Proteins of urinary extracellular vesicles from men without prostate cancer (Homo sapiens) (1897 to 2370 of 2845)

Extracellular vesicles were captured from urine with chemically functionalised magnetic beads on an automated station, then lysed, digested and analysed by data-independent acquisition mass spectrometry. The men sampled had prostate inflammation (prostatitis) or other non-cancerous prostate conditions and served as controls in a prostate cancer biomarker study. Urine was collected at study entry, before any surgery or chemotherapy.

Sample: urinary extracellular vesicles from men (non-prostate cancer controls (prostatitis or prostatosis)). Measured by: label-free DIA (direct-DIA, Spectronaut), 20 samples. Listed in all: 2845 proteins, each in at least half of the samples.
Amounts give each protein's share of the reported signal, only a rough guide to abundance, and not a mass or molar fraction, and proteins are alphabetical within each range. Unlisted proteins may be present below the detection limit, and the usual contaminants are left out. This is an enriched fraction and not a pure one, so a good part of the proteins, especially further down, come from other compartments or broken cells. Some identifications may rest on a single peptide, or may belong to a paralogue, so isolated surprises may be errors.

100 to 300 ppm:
  ACAA1 – 3-ketoacyl-CoA thiolase, peroxisomal
  CD5L – CD5 antigen-like
  CLDN11 – Claudin-11
  EIF4E – Eukaryotic translation initiation factor 4E
  ELANE – Neutrophil elastase
  LTBP3 – Latent-transforming growth factor beta-binding protein 3
  PEAR1 – Platelet endothelial aggregation receptor 1
  PRMT5 – Protein arginine N-methyltransferase 5
  RAPGEF3 – Rap guanine nucleotide exchange factor 3
  SLC5A9 – Sodium/glucose cotransporter 4
  TNFRSF21 – Tumor necrosis factor receptor superfamily member 21
  TYRO3 – Tyrosine-protein kinase receptor TYRO3
  VWA5A – von Willebrand factor A domain-containing protein 5A

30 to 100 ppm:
  ABAT – 4-aminobutyrate aminotransferase, mitochondrial
  ABO – Histo-blood group ABO system transferase
  ACAA2 – 3-ketoacyl-CoA thiolase, mitochondrial
  ACMSD – 2-amino-3-carboxymuconate-6-semialdehyde decarboxylase
  ACO2 – Aconitate hydratase, mitochondrial
  ACSM2B – Acyl-coenzyme A synthetase ACSM2B, mitochondrial
  ACYP1 – Acylphosphatase-1
  ADAM22 – Disintegrin and metalloproteinase domain-containing protein 22
  ADAMTS1 – A disintegrin and metalloproteinase with thrombospondin motifs 1
  ADAMTSL4 – ADAMTS-like protein 4
  ADD3 – Gamma-adducin
  ADGRG2 – Adhesion G-protein coupled receptor G2
  ADSL – Adenylosuccinate lyase
  AHSA1 – Activator of 90 kDa heat shock protein ATPase homolog 1
  AIF1 – Allograft inflammatory factor 1
  AIFM1 – Apoptosis-inducing factor 1, mitochondrial
  AK2 – Adenylate kinase 2, mitochondrial
  AKR1C1 – Aldo-keto reductase family 1 member C1
  AKR1C2 – Aldo-keto reductase family 1 member C2
  ALCAM – CD166 antigen
  ALDH16A1 – Aldehyde dehydrogenase family 16 member A1
  ALDH1A2 – Retinal dehydrogenase 2
  ALDH2 – Aldehyde dehydrogenase, mitochondrial
  ALDH3B1 – Aldehyde dehydrogenase family 3 member B1
  ALDH6A1 – Methylmalonate-semialdehyde/malonate-semialdehyde dehydrogenase [acylating], mitochondrial
  ALPI – Intestinal-type alkaline phosphatase
  AMDHD2 – N-acetylglucosamine-6-phosphate deacetylase
  AMIGO2 – Amphoterin-induced protein 2
  ANGPTL1 – Angiopoietin-related protein 1
  ANKFY1 – Rabankyrin-5
  AP1G1 – AP-1 complex subunit gamma-1
  AP1M1 – AP-1 complex subunit mu-1
  AP1M2 – AP-1 complex subunit mu-2
  AP2M1 – AP-2 complex subunit mu
  APOF – Apolipoprotein F
  APPL1 – DCC-interacting protein 13-alpha
  APPL2 – DCC-interacting protein 13-beta
  AQP7 – Aquaporin-7
  ARF5 – ADP-ribosylation factor 5
  ARHGAP18 – Rho GTPase-activating protein 18
  ARHGDIB – Rho GDP-dissociation inhibitor 2
  ARMC9 – LisH domain-containing protein ARMC9
  ARMT1 – Damage-control phosphatase ARMT1
  ARPC5L – Actin-related protein 2/3 complex subunit 5-like protein
  ASPH – Aspartyl/asparaginyl beta-hydroxylase
  ATF6 – Cyclic AMP-dependent transcription factor ATF-6 alpha
  ATP12A – Potassium-transporting ATPase alpha chain 2
  ATP5F1A – ATP synthase F(1) complex subunit alpha, mitochondrial
  ATP6AP1 – V-type proton ATPase subunit S1
  ATP6V0D2 – V-type proton ATPase subunit d 2
  ATP6V1F – V-type proton ATPase subunit F
  ATP6V1G3 – V-type proton ATPase subunit G 3
  BID – BH3-interacting domain death agonist
  BIN1 – Myc box-dependent-interacting protein 1
  BLMH – Bleomycin hydrolase
  BMP6 – Bone morphogenetic protein 6
  BPIFB1 – BPI fold-containing family B member 1
  BTN2A1/BTN2A2 – Butyrophilin subfamily 2 member A1
  BTNL3 – Butyrophilin-like protein 3
  BTNL8 – Butyrophilin-like protein 8
  C2 – Complement C2
  C5 – Complement C5
  C8A – Complement component C8 alpha chain
  C8G – Complement component C8 gamma chain
  CADM1 – Cell adhesion molecule 1
  CALD1 – Caldesmon
  CAMK2D – Calcium/calmodulin-dependent protein kinase type II subunit delta
  CAMP – Cathelicidin antimicrobial peptide
  CCM2 – Cerebral cavernous malformations 2 protein
  CD109 – CD109 antigen
  CD160 – CD160 antigen
  CD1D – Antigen-presenting glycoprotein CD1d
  CD27 – CD27 antigen
  CD33 – Myeloid cell surface antigen CD33
  CD38 – ADP-ribosyl cyclase/cyclic ADP-ribose hydrolase 1
  CDC42BPB – Serine/threonine-protein kinase MRCK beta
  CDH1 – Cadherin-1
  CDH19 – Cadherin-19
  CDH5 – Cadherin-5
  CDH6 – Cadherin-6
  CEACAM5 – Cell adhesion molecule CEACAM5
  CELSR2 – Cadherin EGF LAG seven-pass G-type receptor 2
  CFHR5 – Complement factor H-related protein 5
  CHD9NB – CHD9 neighbor protein
  CHGB – Secretogranin-1
  CHST10 – Carbohydrate sulfotransferase 10
  CLCA4 – Calcium-activated chloride channel regulator 4
  CLDN3 – Claudin-3
  CLIC6 – Chloride intracellular channel protein 6
  CLINT1 – Clathrin interactor 1
  CLSTN3 – Calsyntenin-3
  CNBP – CCHC-type zinc finger nucleic acid binding protein
  CNDP1 – Beta-Ala-His dipeptidase
  CNN2 – Calponin-2
  COBLL1 – Cordon-bleu protein-like 1
  COL11A1 – Collagen alpha-1(XI) chain
  COL12A1 – Collagen alpha-1(XII) chain
  COL5A1 – Collagen alpha-1(V) chain
  COL9A2 – Collagen alpha-2(IX) chain
  COLEC12 – Collectin-12
  COPS2 – COP9 signalosome complex subunit 2
  COPS4 – COP9 signalosome complex subunit 4
  CORO1C – Coronin-1C
  COX6B1 – Cytochrome c oxidase subunit 6B1
  CPD – Carboxypeptidase D
  CPN1 – Carboxypeptidase N catalytic chain
  CRKL – Crk-like protein
  CSNK1G1 – Casein kinase I isoform gamma-1
  CSNK2B – Casein kinase II subunit beta
  CTH – Cystathionine gamma-lyase
  CTNNA1 – Catenin alpha-1
  CTSG – Cathepsin G
  CYB5A – Cytochrome b5
  CYFIP1 – Cytoplasmic FMR1-interacting protein 1
  DCDC2 – Doublecortin domain-containing protein 2
  DCHS1 – Protocadherin-16
  DCTN2 – Dynactin subunit 2
  DCUN1D1 – DCN1-like protein 1
  DDI2 – Protein DDI1 homolog 2
  DERA – Deoxyribose-phosphate aldolase
  DHRS2 – Dehydrogenase/reductase SDR family member 2, mitochondrial
  DLD – Dihydrolipoyl dehydrogenase, mitochondrial
  DLK2 – Protein delta homolog 2
  DLL1 – Delta-like protein 1
  DNASE1L1 – Deoxyribonuclease-1-like 1
  DNPEP – Aspartyl aminopeptidase
  DYNC1H1 – Cytoplasmic dynein 1 heavy chain 1
  DYNC1LI1 – Cytoplasmic dynein 1 light intermediate chain 1
  EDA – Ectodysplasin-A
  EDIL3 – EGF-like repeat and discoidin I-like domain-containing protein 3
  EEF1B2 – Elongation factor 1-beta
  EGFR – Epidermal growth factor receptor
  EIF2S2 – Eukaryotic translation initiation factor 2 subunit 2
  EIF2S3 – Eukaryotic translation initiation factor 2 subunit 3
  EIF3B – Eukaryotic translation initiation factor 3 subunit B
  EIF3H – Eukaryotic translation initiation factor 3 subunit H
  EIF3I – Eukaryotic translation initiation factor 3 subunit I
  EIF4A2 – Eukaryotic initiation factor 4A-II
  EIF4B – Eukaryotic translation initiation factor 4B
  EIF4G1 – Eukaryotic translation initiation factor 4 gamma 1
  EIF5 – Eukaryotic translation initiation factor 5
  ELOC – Elongin-C
  ENDOD1 – Endonuclease domain-containing 1 protein
  ENOPH1 – Enolase-phosphatase E1
  ENOSF1 – Mitochondrial enolase superfamily member 1
  ENPP3 – Ectonucleotide pyrophosphatase/phosphodiesterase family member 3
  ENTPD5 – Nucleoside diphosphate phosphatase ENTPD5
  EPB41L3 – Band 4.1-like protein 3
  EPHA10 – Ephrin type-A receptor 10
  EPHA7 – Ephrin type-A receptor 7
  EPHB2 – Ephrin type-B receptor 2
  EPN1 – Epsin-1
  EPRS1 – Bifunctional glutamate/proline--tRNA ligase
  ERAP2 – Endoplasmic reticulum aminopeptidase 2
  ERO1A – ERO1-like protein alpha
  ERV3-1 – Endogenous retrovirus group 3 member 1 Env polyprotein
  EVPL – Envoplakin
  EWSR1 – RNA-binding protein EWS
  EXOC1 – Exocyst complex component 1
  FABP3 – Fatty acid-binding protein, heart
  FAHD1 – Oxaloacetate tautomerase FAHD1, mitochondrial
  FAM177A1 – Protein FAM177A1
  FASN – Fatty acid synthase
  FBLN5 – Fibulin-5
  FBXO2 – F-box only protein 2
  FGGY – FGGY carbohydrate kinase domain-containing protein
  FGL1 – Fibrinogen-like protein 1
  FKBP1A – Peptidyl-prolyl cis-trans isomerase FKBP1A
  FKBP3 – Peptidyl-prolyl cis-trans isomerase FKBP3
  FLNA – Filamin-A
  FN3KRP – Ketosamine-3-kinase
  FREM1 – FRAS1-related extracellular matrix protein 1
  FUT11 – GDP-fucose protein O-fucosyltransferase 4
  G6PD – Glucose-6-phosphate 1-dehydrogenase
  GABARAPL2 – Gamma-aminobutyric acid receptor-associated protein-like 2
  GAL3ST1 – Galactosylceramide sulfotransferase
  GALE – UDP-glucose 4-epimerase
  GALNT10 – Polypeptide N-acetylgalactosaminyltransferase 10
  GALNT3 – Polypeptide N-acetylgalactosaminyltransferase 3
  GALNT6 – Polypeptide N-acetylgalactosaminyltransferase 6
  GALT – Galactose-1-phosphate uridylyltransferase
  GART – Trifunctional purine biosynthetic protein adenosine-3
  GASK1B – Golgi-associated kinase 1B
  GGCT – Gamma-glutamylcyclotransferase
  GGT7 – Glutathione hydrolase 7
  GLMP – Glycosylated lysosomal membrane protein
  GMDS – GDP-mannose 4,6 dehydratase
  GOLIM4 – Golgi integral membrane protein 4
  GP1BA – Platelet glycoprotein Ib alpha chain
  GPLD1 – Phosphatidylinositol-glycan-specific phospholipase D
  GPM6B – Glycoprotein M6B
  GRB2 – Growth factor receptor-bound protein 2
  GSPT2 – Eukaryotic peptide chain release factor GTP-binding subunit ERF3B
  GSTK1 – Glutathione S-transferase kappa 1
  GSTT2/GSTT2B – Glutathione S-transferase theta-2
  HABP2 – Factor VII-activating protease
  HDAC6 – Protein deacetylase HDAC6
  HDHD3 – Haloacid dehalogenase-like hydrolase domain-containing protein 3
  HGS – Hepatocyte growth factor-regulated tyrosine kinase substrate
  HJV – Hemojuvelin
  HK3 – Hexokinase-3
  HLA-A – HLA class I histocompatibility antigen, A alpha chain
  HLA-C – HLA class I histocompatibility antigen, C alpha chain
  HLA-DMA – HLA class II histocompatibility antigen, DM alpha chain
  HMGA1 – High mobility group protein HMG-I/HMG-Y
  HMGN1 – Non-histone chromosomal protein HMG-14
  HYI – Putative hydroxypyruvate isomerase
  IAH1 – Isoamyl acetate-hydrolyzing esterase 1 homolog
  ICAM1 – Intercellular adhesion molecule 1
  IDH2 – Isocitrate dehydrogenase [NADP], mitochondrial
  IFNAR2 – Interferon alpha/beta receptor 2
  IFT46 – Intraflagellar transport protein 46 homolog
  IGFBP1 – Insulin-like growth factor-binding protein 1
  IGHV1-46 – Immunoglobulin heavy variable 1-46
  IGHV3-20 – Immunoglobulin heavy variable 3-20
  IGKV1D-8 – Immunoglobulin kappa variable 1D-8
  IGKV2D-30 – Immunoglobulin kappa variable 2D-30
  IGKV3D-7 – Immunoglobulin kappa variable 3D-7
  IGKV6-21 – Immunoglobulin kappa variable 6-21
  IGLV2-14 – Immunoglobulin lambda variable 2-14
  IGLV3-12 – Immunoglobulin lambda variable 3-12
  IGLV3-16 – Immunoglobulin lambda variable 3-16
  IGLV4-60 – Immunoglobulin lambda variable 4-60
  IMPDH2 – Inosine-5'-monophosphate dehydrogenase 2
  IMUP – Immortalization up-regulated protein
  INPP5A – Inositol polyphosphate-5-phosphatase A
  IPO5 – Importin-5
  ISLR2 – Immunoglobulin superfamily containing leucine-rich repeat protein 2
  ISYNA1 – Inositol-3-phosphate synthase 1
  ITCH – E3 ubiquitin-protein ligase Itchy homolog
  ITGA1 – Integrin alpha-1
  ITGB5 – Integrin beta-5
  ITIH1 – Inter-alpha-trypsin inhibitor heavy chain H1
  ITLN1 – Intelectin-1
  ITPA – Inosine triphosphate pyrophosphatase
  IVD – Isovaleryl-CoA dehydrogenase, mitochondrial
  JUP – Junction plakoglobin
  KIF3A – Kinesin-like protein KIF3A
  KIF5C – Kinesin heavy chain isoform 5C
  KIR2DL2 – Killer cell immunoglobulin-like receptor 2DL2
  KLKB1 – Plasma kallikrein
  KRAS – GTPase KRas
  KRT19 – Keratin, type I cytoskeletal 19
  KRT7 – Keratin, type II cytoskeletal 7
  KYNU – Kynureninase
  LACTB2 – Endoribonuclease LACTB2
  LAMB2 – Laminin subunit beta-2
  LDLR – Low-density lipoprotein receptor
  LECT2 – Leukocyte cell-derived chemotaxin-2
  LILRA5 – Leukocyte immunoglobulin-like receptor subfamily A member 5
  LILRB1 – Leukocyte immunoglobulin-like receptor subfamily B member 1
  LMNA – Prelamin-A/C
  LRP1 – Prolow-density lipoprotein receptor-related protein 1
  LRPAP1 – Alpha-2-macroglobulin receptor-associated protein
  LTBP4 – Latent-transforming growth factor beta-binding protein 4
  MAMDC2 – MAM domain-containing protein 2
  MASP1 – Mannan-binding lectin serine protease 1
  MATN2 – Matrilin-2
  MED30 – Mediator of RNA polymerase II transcription subunit 30
  MFSD4A – Major facilitator superfamily domain-containing protein 4A
  MINDY1 – Ubiquitin carboxyl-terminal hydrolase MINDY-1
  MMP15 – Matrix metalloproteinase-15
  MRC1 – Macrophage mannose receptor 1
  MRC2 – C-type mannose receptor 2
  MSLN – Mesothelin
  MUC20 – Mucin-20
  MUC4 – Mucin-4
  MVK – Mevalonate kinase
  MYG1 – MYG1 exonuclease
  MYOF – Myoferlin
  NAALAD2 – N-acetylated-alpha-linked acidic dipeptidase 2
  NAE1 – NEDD8-activating enzyme E1 regulatory subunit
  NAP1L1 – Nucleosome assembly protein 1 like 1
  NAT8 – N-acetyltransferase 8
  NAXD – ATP-dependent (S)-NAD(P)H-hydrate dehydratase
  NBL1 – Neuroblastoma suppressor of tumorigenicity 1
  NCK2/NCK1 – Cytoplasmic protein NCK2
  NCS1 – Neuronal calcium sensor 1
  NECTIN1 – Nectin-1
  NEDD4L – E3 ubiquitin-protein ligase NEDD4-like
  NID2 – Nidogen-2
  NIT1 – Deaminated glutathione amidase
  NPHS1 – Nephrin
  NPL – N-acetylneuraminate lyase
  NPM1 – Nucleophosmin
  NPR1 – Atrial natriuretic peptide receptor 1
  NQO1 – NAD(P)H dehydrogenase [quinone] 1
  NR2C2AP – Nuclear receptor 2C2-associated protein
  NRCAM – Neuronal cell adhesion molecule
  NRP2 – Neuropilin-2
  NT5DC1 – 5'-nucleotidase domain-containing protein 1
  NUDC – Nuclear migration protein nudC
  NUDCD2 – NudC domain-containing protein 2
  OGA – Protein O-GlcNAcase
  OPLAH – 5-oxoprolinase
  PA2G4 – Proliferation-associated protein 2G4
  PAK1 – Serine/threonine-protein kinase PAK 1
  PATJ – InaD-like protein
  PCDH18 – Protocadherin-18
  PCDHA6 – Protocadherin alpha-6
  PCYT2 – Ethanolamine-phosphate cytidylyltransferase
  PDCD5 – Programmed cell death protein 5
  PDE8A – High affinity cAMP-specific and IBMX-insensitive 3',5'-cyclic phosphodiesterase 8A
  PDLIM5 – PDZ and LIM domain protein 5
  PECAM1 – Platelet endothelial cell adhesion molecule
  PFAS – Phosphoribosylformylglycinamidine synthase
  PFKFB2 – 6-phosphofructo-2-kinase/fructose-2,6-bisphosphatase 2
  PIN4 – Peptidyl-prolyl cis-trans isomerase NIMA-interacting 4
  PKD2 – Polycystin-2
  PLA2G2A – Phospholipase A2, membrane associated
  PLA2R1 – Secretory phospholipase A2 receptor
  PLAT – Tissue-type plasminogen activator
  PLEKHA1 – Pleckstrin homology domain-containing family A member 1
  PLIN3 – Perilipin-3
  PLOD2 – Procollagen-lysine,2-oxoglutarate 5-dioxygenase 2
  PLXDC2 – Plexin domain-containing protein 2
  PM20D1 – N-fatty-acyl-amino acid synthase/hydrolase PM20D1
  POLR2H – DNA-directed RNA polymerases I, II, and III subunit RPABC3
  PON1 – Serum paraoxonase/arylesterase 1
  PPBP – Platelet basic protein
  PPME1 – Protein phosphatase methylesterase 1
  PPP3R1 – Calcineurin subunit B type 1
  PPP5C – Serine/threonine-protein phosphatase 5
  PRB4 – Basic salivary proline-rich protein 4
  PRDM1 – PR domain zinc finger protein 1
  PRDX4 – Peroxiredoxin-4
  PREP – Prolyl endopeptidase
  PRKACA – cAMP-dependent protein kinase catalytic subunit alpha
  PRKCSH – Glucosidase 2 subunit beta
  PRKCZ – Protein kinase C zeta type
  PRXL2B – Prostamide/prostaglandin F synthase
  PSMB8 – Proteasome subunit beta type-8
  PSMC1 – 26S proteasome regulatory subunit 4
  PSMC2 – 26S proteasome regulatory subunit 7
  PSMC4 – 26S proteasome regulatory subunit 6B
  PSMD1 – 26S proteasome non-ATPase regulatory subunit 1
  PSMD12 – 26S proteasome non-ATPase regulatory subunit 12
  PSMD2 – 26S proteasome non-ATPase regulatory subunit 2
  PSMD6 – 26S proteasome non-ATPase regulatory subunit 6
  PSMD7 – 26S proteasome non-ATPase regulatory subunit 7
  PTGFRN – Prostaglandin F2 receptor negative regulator
  PTPN11 – Tyrosine-protein phosphatase non-receptor type 11
  PTPN13 – Tyrosine-protein phosphatase non-receptor type 13
  PTPN23 – Tyrosine-protein phosphatase non-receptor type 23
  PTPN6 – Tyrosine-protein phosphatase non-receptor type 6
  PUDP – Pseudouridine-5'-phosphatase
  RAB11FIP5 – Rab11 family-interacting protein 5
  RAB17 – Ras-related protein Rab-17
  RAB22A – Ras-related protein Rab-22A
  RAB34 – Ras-related protein Rab-34
  RAB4B – Ras-related protein Rab-4B
  RAC2 – Ras-related C3 botulinum toxin substrate 2
  REEP5 – Receptor expression-enhancing protein 5
  REN – Renin
  RIDA – 2-iminobutanoate/2-iminopropanoate deaminase
  RIPOR1 – Rho family-interacting cell polarization regulator 1
  RO60 – RNA-binding protein RO60
  RPL13 – Large ribosomal subunit protein eL13
  RPL14 – Large ribosomal subunit protein eL14
  RPL18 – Large ribosomal subunit protein eL18
  RPL28 – Large ribosomal subunit protein eL28
  RPL6 – Large ribosomal subunit protein eL6
  RPL7 – Large ribosomal subunit protein uL30
  RPLP2 – Large ribosomal subunit protein P2
  RPS11 – Small ribosomal subunit protein uS17
  RPS12 – Small ribosomal subunit protein eS12
  RPS16 – Small ribosomal subunit protein uS9
  RPS2 – Small ribosomal subunit protein uS5
  RPS20 – Small ribosomal subunit protein uS10
  RPS25 – Small ribosomal subunit protein eS25
  RPS6 – Small ribosomal subunit protein eS6
  RUVBL1 – RuvB-like 1
  RUVBL2 – RuvB-like 2
  SCAMP3 – Secretory carrier-associated membrane protein 3
  SCARF2 – Scavenger receptor class F member 2
  SCGB1A1 – Uteroglobin
  SCGB3A1 – Secretoglobin family 3A member 1
  SCP2 – Sterol carrier protein 2
  SDC4 – Syndecan-4
  SDCBP2 – Syntenin-2
  SDK1 – Protein sidekick-1
  SELENOF – Selenoprotein F
  SEMA4A – Semaphorin-4A
  SERPIND1 – Heparin cofactor 2
  SHTN1 – Shootin-1
  SKP1 – S-phase kinase-associated protein 1
  SLC1A1 – Excitatory amino acid transporter 3
  SLC22A13 – Solute carrier family 22 member 13
  SLC26A4 – Pendrin
  SLC2A13 – Proton myo-inositol cotransporter
  SLC2A9 – Solute carrier family 2, facilitated glucose transporter member 9
  SLC5A2 – Sodium/glucose cotransporter 2
  SLITRK2 – SLIT and NTRK-like protein 2
  SLITRK5 – SLIT and NTRK-like protein 5
  SLITRK6 – SLIT and NTRK-like protein 6
  SMPDL3A – Cyclic GMP-AMP phosphodiesterase SMPDL3A
  SND1 – Staphylococcal nuclease domain-containing protein 1
  SNX1 – Sorting nexin-1
  SNX12 – Sorting nexin-12
  SNX4 – Sorting nexin-4
  SOD1 – Superoxide dismutase [Cu-Zn]
  SPON1 – Spondin-1
  SPRYD4 – SPRY domain-containing protein 4
  SPTAN1 – Spectrin alpha chain, non-erythrocytic 1
  SSB – Lupus La protein
  STAB2 – Stabilin-2
  STAM – Signal transducing adapter molecule 1
  STAT1 – Signal transducer and activator of transcription 1-alpha/beta
  STRAP – Serine-threonine kinase receptor-associated protein
  STUB1 – E3 ubiquitin-protein ligase CHIP
  STXBP1 – Syntaxin-binding protein 1
  STXBP4 – Syntaxin-binding protein 4
  SUGT1 – Protein SGT1 homolog
  SUMF2 – Inactive C-alpha-formylglycine-generating enzyme 2
  SVEP1 – Sushi, von Willebrand factor type A, EGF and pentraxin domain-containing protein 1
  SYNCRIP – Heterogeneous nuclear ribonucleoprotein Q
  SYT7 – Synaptotagmin-7
  SYTL1 – Synaptotagmin-like protein 1
  SYTL4 – Synaptotagmin-like protein 4
  TADA2B – Transcriptional adapter 2-beta
  TENM4 – Teneurin-4
  TFF1 – Trefoil factor 1
  TFPI2 – Tissue factor pathway inhibitor 2
  TGFB1 – Transforming growth factor beta-1 proprotein
  TGFBI – Transforming growth factor-beta-induced protein ig-h3
  THAP4 – Peroxynitrite isomerase THAP4
  THBS4 – Thrombospondin-4
  THSD4 – Thrombospondin type-1 domain-containing protein 4
  TJP2 – Tight junction protein 2
  TMC5 – Transmembrane channel-like protein 5
  TMEM9 – Proton-transporting V-type ATPase complex assembly regulator TMEM9
  TPP2 – Tripeptidyl-peptidase 2
  TRAPPC3 – Trafficking protein particle complex subunit 3
  TRIP10 – Cdc42-interacting protein 4
  TSNAX – Translin-associated protein X
  TSPAN14 – Tetraspanin-14
  TST – Thiosulfate sulfurtransferase
  TYMP – Thymidine phosphorylase
  UBE2V1 – Ubiquitin-conjugating enzyme E2 variant 1
  UBTD2 – Ubiquitin domain-containing protein 2
  UBXN6 – UBX domain-containing protein 6
  UGGT1 – UDP-glucose:glycoprotein glucosyltransferase 1
  UGT1A9/UGT1A6/UGT1A1/… – UDP-glucuronosyltransferase 1A9
  ULK3 – Serine/threonine-protein kinase ULK3
  UMPS – Uridine 5'-monophosphate synthase
  UNC5CL – UNC5C-like protein
  UPB1 – Beta-ureidopropionase
  UROD – Uroporphyrinogen decarboxylase
  UXS1 – UDP-glucuronic acid decarboxylase 1
  VAMP2 – Vesicle-associated membrane protein 2
  VARS1 – Valine--tRNA ligase
  VBP1 – Prefoldin subunit 3
  VCAN – Versican core protein
  VTCN1 – V-set domain-containing T-cell activation inhibitor 1
  VTI1B – Vesicle transport through interaction with t-SNAREs homolog 1B
  WBP2 – WW domain-binding protein 2
  WDR77 – Methylosome protein WDR77
  XYLB – Xylulose kinase
  YARS1 – Tyrosine--tRNA ligase, cytoplasmic
  YBX1 – Y-box-binding protein 1
  YKT6 – Synaptobrevin homolog YKT6